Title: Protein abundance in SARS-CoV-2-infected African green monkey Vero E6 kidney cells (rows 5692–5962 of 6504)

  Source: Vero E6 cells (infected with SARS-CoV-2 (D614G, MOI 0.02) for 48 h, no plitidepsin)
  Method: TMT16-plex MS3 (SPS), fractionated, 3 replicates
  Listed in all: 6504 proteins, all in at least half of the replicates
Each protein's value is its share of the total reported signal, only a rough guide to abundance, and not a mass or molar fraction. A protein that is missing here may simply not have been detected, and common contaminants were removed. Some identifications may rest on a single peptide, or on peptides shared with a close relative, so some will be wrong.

  ANKIB1 – Ankyrin repeat and IBR domain-containing protein 1 — 5.9 ppm
  TUBA8 – Tubulin alpha-8 chain — 5.9 ppm
  AGGF1 – Angiogenic factor with G patch and FHA domains 1 — 5.9 ppm
  WDR20 – WD repeat-containing protein 20 — 5.9 ppm
  LRIF1 – Ligand-dependent nuclear receptor-interacting factor 1 — 5.9 ppm
  TNRC6C – Trinucleotide repeat-containing gene 6C protein — 5.9 ppm
  SURF1 – Surfeit locus protein 1 — 5.9 ppm
  RAB31 – Ras-related protein Rab-31 — 5.9 ppm
  NOPCHAP1 – NOP protein chaperone 1 — 5.9 ppm
  TANK – TRAF family member-associated NF-kappa-B activator — 5.9 ppm
  SIK2 – Serine/threonine-protein kinase SIK2 — 5.9 ppm
  PEAR1 – Platelet endothelial aggregation receptor 1 — 5.9 ppm
  NANP – N-acylneuraminate-9-phosphatase — 5.9 ppm
  SEPTIN2 – Septin-2 — 5.9 ppm
  HS3ST1 – Heparan sulfate glucosamine 3-O-sulfotransferase 1 — 5.9 ppm
  ZNF827 – Zinc finger protein 827 — 5.8 ppm
  WLS – Protein wntless homolog — 5.8 ppm
  CEP55 – Centrosomal protein of 55 kDa — 5.8 ppm
  ATF3 – Cyclic AMP-dependent transcription factor ATF-3 — 5.8 ppm
  MCRIP1 – Mapk-regulated corepressor-interacting protein 1 — 5.8 ppm
  PPP1R13B – Apoptosis-stimulating of p53 protein 1 — 5.8 ppm
  ING4 – Inhibitor of growth protein 4 — 5.8 ppm
  FSD1L – FSD1-like protein — 5.8 ppm
  RAD17 – Cell cycle checkpoint protein RAD17 from Chlorocebus sabaeus — 5.8 ppm
  DTX3 – Probable E3 ubiquitin-protein ligase DTX3 — 5.8 ppm
  ORMDL3 – ORM1-like protein 3 — 5.7 ppm
  DENND4A – C-myc promoter-binding protein — 5.7 ppm
  DHDDS – Dehydrodolichyl diphosphate synthase complex subunit DHDDS — 5.7 ppm
  CD70 – CD70 antigen — 5.7 ppm
  HSDL1 – Inactive hydroxysteroid dehydrogenase-like protein 1 — 5.7 ppm
  SFMBT1 – Scm-like with four MBT domains protein 1 — 5.7 ppm
  WWP2 – NEDD4-like E3 ubiquitin-protein ligase WWP2 — 5.7 ppm
  MED22 – Mediator of RNA polymerase II transcription subunit 22 — 5.7 ppm
  CAMKK1 – Calcium/calmodulin-dependent protein kinase kinase 1 — 5.7 ppm
  OPA3 – Optic atrophy 3 protein — 5.7 ppm
  BUD13 – BUD13 homolog — 5.7 ppm
  RNF10 – E3 ubiquitin-protein ligase RNF10 — 5.7 ppm
  ALDH1A1 – Aldehyde dehydrogenase 1A1 from Macaca fascicularis — 5.6 ppm
  THNSL2 – Threonine synthase-like 2 from Pongo abelii — 5.6 ppm
  SARAF – Store-operated calcium entry-associated regulatory factor from Pongo abelii — 5.6 ppm
  C1orf198 – Uncharacterized protein C1orf198 — 5.6 ppm
  ASAH1 – Acid ceramidase from Macaca fascicularis — 5.6 ppm
  CIR1 – Corepressor interacting with RBPJ 1 — 5.6 ppm
  DIS3L – DIS3-like exonuclease 1 — 5.6 ppm
  ZNF460 – Zinc finger protein 460 — 5.6 ppm
  ABHD14B – Putative protein-lysine deacylase ABHD14B — 5.6 ppm
  RIMOC1 – RAB7A-interacting MON1-CCZ1 complex subunit 1 — 5.6 ppm
  IGFBP2 – Insulin-like growth factor-binding protein 2 — 5.5 ppm
  SCRN2 – Secernin-2 — 5.5 ppm
  AHDC1 – Transcription factor Gibbin — 5.5 ppm
  ACCS – 1-aminocyclopropane-1-carboxylate synthase-like protein 1 — 5.5 ppm
  EXOC3L4 – Exocyst complex component 3-like protein 4 — 5.5 ppm
  ZNF280D – Zinc finger protein 280D — 5.5 ppm
  MOXD1 – DBH-like monooxygenase protein 1 — 5.5 ppm
  PPP2R2D – Serine/threonine-protein phosphatase 2A 55 kDa regulatory subunit B delta isoform — 5.5 ppm
  COL6A2 – Collagen alpha-2(VI) chain — 5.5 ppm
  PPIC – Peptidyl-prolyl cis-trans isomerase C — 5.5 ppm
  NDUFC2 – NADH dehydrogenase [ubiquinone] 1 subunit C2 from Macaca fascicularis — 5.5 ppm
  KAT5 – Histone acetyltransferase KAT5 — 5.5 ppm
  KIAA1328 – Protein hinderin — 5.5 ppm
  ZCCHC2 – Zinc finger CCHC domain-containing protein 2 — 5.5 ppm
  ENTPD5 – Nucleoside diphosphate phosphatase ENTPD5 — 5.5 ppm
  RABEPK – Rab9 effector protein with kelch motifs — 5.5 ppm
  SORBS1 – Sorbin and SH3 domain-containing protein 1 — 5.5 ppm
  BORCS7 – BLOC-1-related complex subunit 7 — 5.5 ppm
  DGKZ – Diacylglycerol kinase zeta — 5.5 ppm
  TUBAL3 – Tubulin alpha chain-like 3 — 5.4 ppm
  CAPS – Calcyphosin — 5.4 ppm
  GNPTAB – N-acetylglucosamine-1-phosphotransferase subunits alpha/beta — 5.4 ppm
  SEC14L1 – SEC14-like protein 1 — 5.4 ppm
  CAPN15 – Calpain-15 — 5.4 ppm
  SOCS6 – Suppressor of cytokine signaling 6 from Pongo abelii — 5.4 ppm
  PLK2 – Serine/threonine-protein kinase PLK2 — 5.4 ppm
  H3-3A – Histone H3.3 — 5.4 ppm
  AKAP1 – A-kinase anchor protein 1, mitochondrial — 5.4 ppm
  TRPM7 – Transient receptor potential cation channel subfamily M member 7 — 5.4 ppm
  JADE1 – Protein Jade-1 — 5.4 ppm
  GUK1 – Guanylate kinase — 5.3 ppm
  RNF40 – E3 ubiquitin-protein ligase BRE1B from Macaca fascicularis — 5.3 ppm
  COIL – Coilin — 5.3 ppm
  POLR1H – DNA-directed RNA polymerase I subunit RPA12 — 5.3 ppm
  NPRL3 – GATOR1 complex protein NPRL3 — 5.3 ppm
  KCTD9 – BTB/POZ domain-containing protein KCTD9 — 5.3 ppm
  GABARAPL1 – Gamma-aminobutyric acid receptor-associated protein-like 1 — 5.3 ppm
  DTL – Denticleless protein homolog — 5.3 ppm
  CCDC92 – Coiled-coil domain-containing protein 92 — 5.3 ppm
  FDX1 – Adrenodoxin, mitochondrial — 5.3 ppm
  IRF9 – Interferon regulatory factor 9 — 5.3 ppm
  SFXN5 – Sideroflexin-5 — 5.3 ppm
  PDSS1 – All trans-polyprenyl-diphosphate synthase PDSS1 — 5.3 ppm
  MARK1 – Serine/threonine-protein kinase MARK1 — 5.3 ppm
  GANC – Neutral alpha-glucosidase C — 5.3 ppm
  SUCO – SUN domain-containing ossification factor — 5.3 ppm
  LRP12 – Low-density lipoprotein receptor-related protein 12 from Macaca fascicularis — 5.2 ppm
  CD99 – CD99 antigen — 5.2 ppm
  WDR55 – WD repeat-containing protein 55 — 5.2 ppm
  TUBB3 – Tubulin beta-3 chain — 5.2 ppm
  NCOA3 – Nuclear receptor coactivator 3 — 5.2 ppm
  MCPH1 – Microcephalin from Gorilla gorilla — 5.2 ppm
  CEP63 – Centrosomal protein of 63 kDa from Macaca fascicularis — 5.2 ppm
  PFKP – ATP-dependent 6-phosphofructokinase, platelet type from Pongo abelii — 5.2 ppm
  TECPR2 – Tectonin beta-propeller repeat-containing protein 2 — 5.2 ppm
  CENPC – Centromere protein C — 5.2 ppm
  HDAC4 – Histone deacetylase 4 — 5.2 ppm
  TLK2 – Serine/threonine-protein kinase tousled-like 2 — 5.2 ppm
  BIVM – Basic immunoglobulin-like variable motif-containing protein — 5.2 ppm
  TPD52L2 – Tumor protein D54 from Pongo abelii — 5.1 ppm
  TMEM134 – Transmembrane protein 134 — 5.1 ppm
  NUAK2 – NUAK family SNF1-like kinase 2 — 5.1 ppm
  FBXW9 – F-box/WD repeat-containing protein 9 — 5.1 ppm
  GPATCH2 – G patch domain-containing protein 2 — 5.1 ppm
  CENPO – Centromere protein O — 5.1 ppm
  NAF1 – H/ACA ribonucleoprotein complex non-core subunit NAF1 — 5.1 ppm
  ADCK1 – AarF domain-containing protein kinase 1 — 5.1 ppm
  LDLR – Low-density lipoprotein receptor — 5.1 ppm
  PMS2P11 – Putative postmeiotic segregation increased 2-like protein 11 — 5.1 ppm
  TMA7 – Translation machinery-associated protein 7 — 5.1 ppm
  ZDHHC6 – Palmitoyltransferase ZDHHC6 — 5.1 ppm
  TMEM147 – BOS complex subunit TMEM147 — 5.1 ppm
  TLK1 – Serine/threonine-protein kinase tousled-like 1 — 5.1 ppm
  KPTN – KICSTOR complex protein kaptin — 5 ppm
  SEC61A2 – Protein transport protein Sec61 subunit alpha isoform 2 — 5 ppm
  BCKDHB – 2-oxoisovalerate dehydrogenase subunit beta, mitochondrial — 5 ppm
  RBM4B – RNA-binding protein 4B — 5 ppm
  CLIC5 – Chloride intracellular channel protein 5 — 5 ppm
  TOM1L2 – TOM1-like protein 2 — 5 ppm
  TREX1 – Three-prime repair exonuclease 1 — 5 ppm
  KIF27 – Kinesin-like protein KIF27 — 5 ppm
  RC3H1 – Roquin-1 — 4.9 ppm
  ATXN7L3 – Ataxin-7-like protein 3 — 4.9 ppm
  RABL2B/RABL2A – Rab-like protein 2B — 4.9 ppm
  ZSCAN21 – Zinc finger and SCAN domain-containing protein 21 from Pongo pygmaeus — 4.9 ppm
  TLE3 – Transducin-like enhancer protein 3 — 4.9 ppm
  ZNF746 – Zinc finger protein 746 — 4.9 ppm
  ALKBH4 – Alpha-ketoglutarate-dependent dioxygenase alkB homolog 4 — 4.9 ppm
  ENTR1 – Endosome-associated-trafficking regulator 1 — 4.9 ppm
  CHFR – E3 ubiquitin-protein ligase CHFR — 4.9 ppm
  UCK1 – Uridine-cytidine kinase 1 — 4.9 ppm
  NECTIN3 – Nectin-3 — 4.9 ppm
  ATP6V0A2 – V-type proton ATPase 116 kDa subunit a 2 — 4.9 ppm
  GSTP1 – Glutathione S-transferase P — 4.9 ppm
  TRIM8 – E3 ubiquitin-protein ligase TRIM8 — 4.9 ppm
  HBS1L – HBS1-like protein — 4.9 ppm
  RGS7 – Regulator of G-protein signaling 7 — 4.9 ppm
  SLC9A6 – Sodium/hydrogen exchanger 6 — 4.9 ppm
  ITPKC – Inositol-trisphosphate 3-kinase C — 4.9 ppm
  CHTF8 – Chromosome transmission fidelity protein 8 homolog — 4.9 ppm
  FBXO30 – F-box only protein 30 — 4.9 ppm
  ZNF865 – Zinc finger protein 865 — 4.9 ppm
  GLCCI1 – Glucocorticoid-induced transcript 1 protein — 4.8 ppm
  FOXRED1 – FAD-dependent oxidoreductase domain-containing protein 1 from Macaca fascicularis — 4.8 ppm
  CHURC1 – Protein Churchill — 4.8 ppm
  ZNF189 – Zinc finger protein 189 — 4.8 ppm
  ETAA1 – Ewing's tumor-associated antigen 1 — 4.8 ppm
  ZNF48 – Zinc finger protein 48 — 4.8 ppm
  CRABP1 – Cellular retinoic acid-binding protein 1 — 4.8 ppm
  PTGES2 – Prostaglandin E synthase 2 — 4.8 ppm
  TIMM10B – Mitochondrial import inner membrane translocase subunit Tim10 B — 4.8 ppm
  NFKBIL1 – NF-kappa-B inhibitor-like protein 1 from Macaca mulatta — 4.8 ppm
  CUTL1 – Protein CASP from Pongo abelii — 4.8 ppm
  FAM171A1 – Protein FAM171A1 — 4.8 ppm
  APBB1 – Amyloid beta precursor protein binding family B member 1 — 4.8 ppm
  ATXN1L – Ataxin-1-like — 4.8 ppm
  CHMP4C – Charged multivesicular body protein 4c — 4.8 ppm
  GSR – Glutathione reductase, mitochondrial from Callithrix jacchus — 4.8 ppm
  MSRA – Mitochondrial peptide methionine sulfoxide reductase — 4.7 ppm
  GLB1 – Beta-galactosidase — 4.7 ppm
  NTAN1 – Protein N-terminal asparagine amidohydrolase — 4.7 ppm
  SHPRH – E3 ubiquitin-protein ligase SHPRH — 4.7 ppm
  SAR1B – Small COPII coat GTPase SAR1B — 4.7 ppm
  ACSL6 – Long-chain-fatty-acid--CoA ligase 6 — 4.7 ppm
  INPP5A – Inositol polyphosphate-5-phosphatase A — 4.7 ppm
  NSD1 – Histone-lysine N-methyltransferase, H3 lysine-36 specific — 4.7 ppm
  BRSK1 – Serine/threonine-protein kinase BRSK1 — 4.7 ppm
  PUS10 – tRNA pseudouridine synthase Pus10 — 4.7 ppm
  SMAD2 – Mothers against decapentaplegic homolog 2 — 4.7 ppm
  IFT52 – Intraflagellar transport protein 52 homolog — 4.7 ppm
  IL6ST – Interleukin-6 receptor subunit beta — 4.7 ppm
  PELI1 – E3 ubiquitin-protein ligase pellino homolog 1 — 4.6 ppm
  MIPEP – Mitochondrial intermediate peptidase — 4.6 ppm
  CCM2 – Cerebral cavernous malformations 2 protein — 4.6 ppm
  C2CD2L – Phospholipid transfer protein C2CD2L — 4.6 ppm
  GFUS – GDP-L-fucose synthase — 4.6 ppm
  FBXL8 – F-box/LRR-repeat protein 8 — 4.6 ppm
  CRELD2 – Protein disulfide isomerase CRELD2 — 4.6 ppm
  SEPTIN10 – Septin-10 — 4.6 ppm
  ATG14 – Beclin 1-associated autophagy-related key regulator — 4.6 ppm
  TNFAIP1 – BTB/POZ domain-containing adapter for CUL3-mediated RhoA degradation protein 2 — 4.6 ppm
  CNTLN – Centlein — 4.6 ppm
  YIPF1 – Protein YIPF1 — 4.6 ppm
  TDRD7 – Tudor domain-containing protein 7 — 4.6 ppm
  CSRP2 – Cysteine and glycine-rich protein 2 — 4.6 ppm
  PLPP1 – Phospholipid phosphatase 1 — 4.6 ppm
  SH2B1 – SH2B adapter protein 1 — 4.6 ppm
  DCP1B – mRNA-decapping enzyme 1B — 4.5 ppm
  CLUAP1 – Clusterin-associated protein 1 — 4.5 ppm
  CCDC186 – Coiled-coil domain-containing protein 186 — 4.5 ppm
  MANBAL – Protein MANBAL — 4.5 ppm
  MGST3 – Glutathione S-transferase 3, mitochondrial — 4.5 ppm
  RAD9A – Cell cycle checkpoint control protein RAD9A — 4.5 ppm
  GPR89B/GPR89A – Golgi pH regulator B — 4.5 ppm
  RPAP2 – Putative RNA polymerase II subunit B1 CTD phosphatase RPAP2 from Pongo abelii — 4.5 ppm
  HBS1L – HBS1-like protein from Pongo abelii — 4.5 ppm
  ZNF593 – Zinc finger protein 593 — 4.5 ppm
  PREPL – Prolyl endopeptidase-like from Macaca fascicularis — 4.5 ppm
  GPN3 – GPN-loop GTPase 3 — 4.5 ppm
  CRBN – Protein cereblon — 4.5 ppm
  SHC3 – SHC-transforming protein 3 — 4.5 ppm
  ABCA7 – Phospholipid-transporting ATPase ABCA7 — 4.5 ppm
  FAM133B – Protein FAM133B — 4.4 ppm
  ARID3A – AT-rich interactive domain-containing protein 3A — 4.4 ppm
  RAPGEF2 – Rap guanine nucleotide exchange factor 2 — 4.4 ppm
  BFAR – Bifunctional apoptosis regulator — 4.4 ppm
  HNF4G – Hepatocyte nuclear factor 4-gamma — 4.4 ppm
  PNPLA8 – Calcium-independent phospholipase A2-gamma — 4.4 ppm
  PFKL – ATP-dependent 6-phosphofructokinase, liver type — 4.4 ppm
  TRIM2 – Tripartite motif-containing protein 2 from Callithrix jacchus — 4.4 ppm
  RAB39A – Ras-related protein Rab-39A — 4.4 ppm
  MAN2A2 – Alpha-mannosidase 2x — 4.4 ppm
  DHX32 – Putative pre-mRNA-splicing factor ATP-dependent RNA helicase DHX32 — 4.4 ppm
  MCM10 – Protein MCM10 homolog — 4.4 ppm
  LZTR1 – Leucine-zipper-like transcriptional regulator 1 from Pongo abelii — 4.4 ppm
  TBC1D7 – TBC1 domain family member 7 — 4.4 ppm
  COQ7 – NADPH-dependent 3-demethoxyubiquinone 3-hydroxylase, mitochondrial — 4.4 ppm
  CEP97 – Centrosomal protein of 97 kDa — 4.3 ppm
  SAMD1 – Sterile alpha motif domain-containing protein 1 — 4.3 ppm
  PTPRU – Receptor-type tyrosine-protein phosphatase U — 4.3 ppm
  VCAN – Versican core protein from Macaca nemestrina — 4.3 ppm
  ZNF250 – Zinc finger protein 250 — 4.3 ppm
  UBB/UBC – Polyubiquitin-B from Gorilla gorilla — 4.3 ppm
  KCNMA1 – Calcium-activated potassium channel subunit alpha-1 from Macaca mulatta — 4.3 ppm
  GNB5 – Guanine nucleotide-binding protein subunit beta-5 — 4.3 ppm
  MAP2K6 – Dual specificity mitogen-activated protein kinase kinase 6 — 4.3 ppm
  CAMK2G – Calcium/calmodulin-dependent protein kinase type II subunit gamma — 4.3 ppm
  RAP2A – Ras-related protein Rap-2a from Pongo abelii — 4.3 ppm
  DMTN – Dematin — 4.3 ppm
  IFT88 – Intraflagellar transport protein 88 homolog — 4.3 ppm
  DDX59 – Probable ATP-dependent RNA helicase DDX59 — 4.3 ppm
  UTP14C – U3 small nucleolar RNA-associated protein 14 homolog C — 4.3 ppm
  XRCC2 – DNA repair protein XRCC2 — 4.3 ppm
  Washc2 – WASH complex subunit 2 from Pongo abelii — 4.3 ppm
  RNF17 – RING finger protein 17 — 4.3 ppm
  SNRNP35 – U11/U12 small nuclear ribonucleoprotein 35 kDa protein — 4.3 ppm
  CSNK1G3 – Casein kinase I isoform gamma-3 — 4.3 ppm
  EPB41L4B – Band 4.1-like protein 4B — 4.2 ppm
  ZCRB1 – Zinc finger CCHC-type and RNA-binding motif-containing protein 1 — 4.2 ppm
  SDR42E1 – Short-chain dehydrogenase/reductase family 42E member 1 from Macaca fascicularis — 4.2 ppm
  CSPP1 – Centrosome and spindle pole-associated protein 1 — 4.2 ppm
  PTEN – Phosphatidylinositol 3,4,5-trisphosphate 3-phosphatase and dual-specificity protein phosphatase PTEN — 4.2 ppm
  SLC39A8 – Metal cation symporter ZIP8 — 4.2 ppm
  IREB2 – Iron-responsive element-binding protein 2 — 4.2 ppm
  CMTM7 – CKLF-like MARVEL transmembrane domain-containing protein 7 — 4.2 ppm
  TAF8 – Transcription initiation factor TFIID subunit 8 — 4.2 ppm
  LPIN3 – Phosphatidate phosphatase LPIN3 — 4.2 ppm
  ZNF281 – Zinc finger protein 281 — 4.2 ppm
  CEP76 – Centrosomal protein of 76 kDa — 4.2 ppm
  FAM117B – Protein FAM117B — 4.2 ppm
  SFXN2 – Sideroflexin-2 — 4.2 ppm
  GPSM2 – G-protein-signaling modulator 2 — 4.1 ppm
  HDDC2 – 5'-deoxynucleotidase HDDC2 — 4.1 ppm
  FCF1 – rRNA-processing protein FCF1 homolog — 4.1 ppm
  VPS13B – Intermembrane lipid transfer protein VPS13B — 4.1 ppm
  TMBIM1 – Protein lifeguard 3 — 4.1 ppm
  PPP1R16A – Protein phosphatase 1 regulatory subunit 16A — 4.1 ppm
  BAZ2B – Bromodomain adjacent to zinc finger domain protein 2B — 4.1 ppm
  PJA2 – E3 ubiquitin-protein ligase Praja-2 — 4.1 ppm
  ABCF3 – ATP-binding cassette sub-family F member 3 — 4.1 ppm
  ELAPOR2 – Endosome/lysosome-associated apoptosis and autophagy regulator family member 2 — 4.1 ppm
  AMMECR1L – AMMECR1-like protein — 4.1 ppm
  ZBTB14 – Zinc finger and BTB domain-containing protein 14 — 4.1 ppm
  MASTL – Serine/threonine-protein kinase greatwall — 4.1 ppm